## At1g47380, Probable protein phosphatase 2C 12 in Arabidopsis thaliana

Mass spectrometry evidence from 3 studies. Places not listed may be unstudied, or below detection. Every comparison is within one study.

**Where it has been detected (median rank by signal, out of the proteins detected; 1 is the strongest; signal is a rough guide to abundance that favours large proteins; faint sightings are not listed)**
seedling: rank 3600 of 6800 (1 study)
whole plant: rank 5200 of 8200 (2 studies, 3900 to 6400)

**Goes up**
Arabidopsis thaliana plants; nitrogen starvation vs control with nitrogen, in atg7 knockout: 2.4x (n=4)